Title: VMS1 – tRNA endonuclease VMS1 in Saccharomyces cerevisiae

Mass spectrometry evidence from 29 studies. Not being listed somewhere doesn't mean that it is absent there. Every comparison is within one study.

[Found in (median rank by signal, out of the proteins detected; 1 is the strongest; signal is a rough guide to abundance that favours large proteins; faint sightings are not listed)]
  cultured cells  no. 2100 of 3800 (28 studies, middle half 1800 to 2400)

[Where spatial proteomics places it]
  cytosol  yeast cells

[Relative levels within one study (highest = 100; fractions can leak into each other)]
  fractions of cultured cells: crude membranes 100, whole 57, ER membranes, Rtn1 immunoisolation 24, carbonate-washed membranes 9
  fractions of cultured cells: 78,000 g pellet 100, cytosol 38, 1,000 g pellet 28, 24,000 g pellet 23, down to 6,000 g pellet 6

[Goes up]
  FAS2 promoter and 5' UTR swap vs wild type, in baker's yeast cells: 4.3× (n=4)